**Mast cell carboxypeptidase A (Cpa3), Mus musculus**

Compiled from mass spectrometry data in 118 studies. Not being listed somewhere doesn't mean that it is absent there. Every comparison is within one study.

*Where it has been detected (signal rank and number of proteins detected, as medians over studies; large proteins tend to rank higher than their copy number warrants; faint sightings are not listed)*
* peritoneal mast cells | no. 1 of 4700 (1 study)
* mast cells | no. 10 of 6600 (1 study)
* peritoneal exudate cells | no. 23 of 4700 (1 study)
* back skin dermis | no. 19 of 1900 (1 study)
* ear dermis | no. 36 of 2000 (1 study)
* muscle-tendon junction | no. 150 of 3400 (1 study)
* back skin | no. 160 of 3600 (1 study)
* forepaw | no. 170 of 3500 (1 study)
* subcutaneous white adipose tissue | no. 290 of 6100 (3 studies, 210 to 320)
* thoracic aorta | no. 380 of 7900 (1 study)
* sciatic nerve | no. 420 of 7000 (3 studies, 390 to 1200)
* dorsal root ganglion macrophages | no. 220 of 1900 (1 study)
* paw skin | no. 510 of 6900 (2 studies, 450 to 580)
* aorta | no. 420 of 4000 (4 studies, 350 to 980)
* skin | no. 350 of 2600 (3 studies, 190 to 2900)
* orthotopic ovarian tumor | no. 220 of 930 (1 study)
* muscle | no. 470 of 3500 (1 study)
* dorsal root ganglion | no. 760 of 8800 (2 studies, 580 to 930)
* adipose tissue | no. 680 of 6500 (1 study)
* epididymal white adipose tissue | no. 630 of 5500 (4 studies, 400 to 1000)
* sublingual gland | no. 610 of 3900 (1 study)
* trachea | no. 370 of 1300 (1 study)
* tendon | no. 560 of 3000 (2 studies, 28 to 1100)
* aortic root | no. 540 of 2400 (1 study)
* ovary | no. 840 of 5900 (1 study)
* peritoneal macrophages | no. 950 of 6800 (1 study)
* soleus muscle | no. 830 of 4500 (6 studies, 330 to 1800)
* gastrocnemius muscle | no. 760 of 3100 (6 studies, 370 to 3200)
* flexor digitorum brevis muscle | no. 560 of 1700 (1 study)
* thymus | no. 1300 of 7900 (2 studies, 840 to 1800)
* extensor digitorum longus muscle | no. 910 of 3400 (2 studies, 880 to 940)
* gonadal adipose tissue | no. 1300 of 6400 (1 study)
* submandibular gland | no. 1100 of 3900 (1 study)
* gonadal white adipocytes | no. 1600 of 7600 (1 study)
* brown adipose tissue | no. 1300 of 4700 (6 studies, 1000 to 2800)
* blood basophils | no. 1200 of 3700 (1 study)
* skeletal muscle | no. 1200 of 3500 (10 studies, middle half 680 to 1400)
* heart left ventricle | no. 1600 of 5100 (1 study)
* triceps brachii muscle | no. 980 of 2000 (1 study)
* cornea | no. 780 of 1100 (1 study)
* lacrimal gland | no. 890 of 1500 (1 study)
* prostate | no. 1300 of 3100 (2 studies, 980 to 1700)
* colon (Mus musculus with Citrobacter rodentium) | no. 1700 of 4700 (1 study)
* quadriceps muscle | no. 1400 of 3100 (3 studies, 1000 to 2400)
* colon | no. 1500 of 3400 (3 studies, 1100 to 1700)
* stomach | no. 2200 of 7400 (2 studies, 1100 to 3200)
* right ventricle | no. 1800 of 4800 (2 studies, 1600 to 2100)
* tibialis anterior muscle | no. 1200 of 2000 (3 studies, 450 to 1400)
* pelvis | no. 2200 of 6100 (1 study)
* heart | no. 2000 of 4600 (10 studies, middle half 1400 to 2600)
* gastric epithelial cells | no. 1900 of 4400 (1 study)
* forearm bone | no. 2500 of 6400 (1 study)
* glomerulus | no. 2100 of 4200 (1 study)
* hematopoietic progenitor cells | no. 2700 of 6600 (1 study)
* T cells | no. 2600 of 6100 (1 study)
* forebrain | no. 2900 of 7600 (1 study)
* CD4+ T cells | no. 3000 of 7200 (2 studies, 2900 to 3100)
* subcutaneous adipose tissue | no. 2900 of 6200 (2 studies, 680 to 5000)
* left ventricle | no. 2700 of 4800 (3 studies, 2000 to 2700)
* lung | no. 3400 of 7100 (4 studies, 580 to 6200)
* nucleus pulposus | no. 2600 of 4300 (1 study)
* visceral adipose tissue | no. 3300 of 6300 (2 studies, 1300 to 5300)
* spleen | no. 3300 of 6300 (6 studies, 1400 to 4000)
* Hoxb8 progenitor cells | no. 3100 of 4800 (1 study)
* colon epithelium (Mus musculus with Citrobacter rodentium) | no. 4000 of 6300 (1 study)
* bone marrow | no. 3900 of 5800 (2 studies, 1800 to 6000)
* pancreas | no. 4400 of 7400 (2 studies, 3900 to 4900)
* striatum | no. 5000 of 7800 (1 study)
* kidney | no. 4900 of 7300 (2 studies, 2600 to 7200)
* mammary xenograft tumor (Homo sapiens with Mus musculus) | no. 5700 of 8300 (1 study)

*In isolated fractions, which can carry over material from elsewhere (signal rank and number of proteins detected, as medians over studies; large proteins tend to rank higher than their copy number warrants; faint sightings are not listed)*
* mast cells, secretome | no. 5 of 340 (1 study)
* mast cell intracellular traps, secretome | no. 10 of 440 (1 study)
* pancreas, peptide fraction (molecular weight cut-off filtrate) | no. 67 of 470 (1 study)
* prostate dorsolateral lobe, extracellular matrix | no. 160 of 1200 (1 study)
* sciatic nerve, myelin | no. 160 of 1000 (1 study)
* brown adipose tissue, mitochondria | no. 390 of 2900 (2 studies, 370 to 420)
* heart, decellularized extracellular matrix | no. 390 of 2600 (1 study)
* skeletal muscle, integral membranes | no. 300 of 1100 (1 study)
* heart, mitochondria | no. 500 of 2000 (1 study)
* pancreas, soluble fraction | no. 730 of 4000 (1 study)
* tail tendon, soluble fraction | no. 650 of 2500 (1 study)

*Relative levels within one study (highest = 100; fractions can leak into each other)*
* tendon 100, muscle-tendon junction 22, skeletal muscle 10
* subcutaneous white adipose tissue 100, stomach 22, gonadal adipose tissue 18, skeletal muscle 16, down to spleen 9
* sciatic nerve 100, paw skin 75, dorsal root ganglion 66

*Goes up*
* primary B cells from mouse lymph nodes, activated in culture | LPS + IL-4 stimulation vs naive | quantified only in LPS + IL-4 (n=3)
* CD19+ B cells sorted from lymph nodes of adult C57BL/6 mice | LPS and IL-4 (24 h) vs naive | quantified only in LPS + IL-4 (n=3)
* epididymal visceral white adipose tissue of mice | 4 weeks high-fat diet then 4 weeks chow vs 8 weeks regular chow | 2.1-fold (n=5)
* forepaws of mice | RDEB vs wild type, 10 weeks old | 2.4-fold (n=3)
* gastrocnemius muscle of adult male mice | COX10 knockout vs wild type | 1.9-fold (n=3)
* cultured primary mouse mast cells | IL-4 vs untreated | 1.7-fold (n=4)
* cultured primary mouse mast cells | IgE and IL-4 vs untreated | 2.3-fold (n=4)
* paw skin (dermis and epidermis) of C57BL/6J mice | 14-week-old vs 4-week-old females | 1.6-fold (n=4)
* sciatic nerve of C57BL/6J mice | 14-week-old vs 4-week-old females | 3.9-fold (n=3)
* back skin of mice | old vs young | 2.1-fold (n=4)

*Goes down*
* aorta segments of adult male Apoe-/- mice | angiotensin II infusion vs saline | 1.5-fold (n=48)
* brown adipose tissue of mice | Emc3 knockout vs floxed control | 5.7-fold (n=3)
* intestinal epithelial cells isolated from the colon of mice | wild-type Citrobacter rodentium infection vs uninfected | 1.8-fold (n=2)
* cultured primary mouse mast cells | IgE and IL-33 vs untreated | 3.1-fold (n=4)
* cultured primary mouse mast cells | IL-4 and IL-33 vs untreated | 1.8-fold (n=4)
* cultured primary mouse mast cells | IgE, IL-4 and IL-33 vs untreated | 1.5-fold (n=4)
* skin of mice | skin incision vs sham | 1.9-fold (n=3)
* subcutaneous white adipose tissue of adult male C57BL/6 mice | high-fat diet vs control diet | 2.5-fold (n=6)
* subcutaneous white adipose tissue of male C57BL/6J mice | cold (5 °C) vs thermoneutral (30 °C), 3 weeks | 1.5-fold (n=5)

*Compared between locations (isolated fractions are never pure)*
* Mus musculus | dorsal spinal cord vs dorsal root ganglia | quantified only in DRG (n=6)
* Mus musculus nuclear extract | kidney vs liver, ZT4 | quantified only in Kidney ZT4 (n=3)
* Mus musculus | sorted mast cells vs total peritoneal exudate cells | 42-fold higher (n=6)
* soleus muscle of mice, dissected into parts | tendon vs central muscle | 8.5-fold higher (n=4)
* soleus muscle of mice, dissected into parts | tendon vs muscle-tendon junction | 3.6-fold higher (n=4)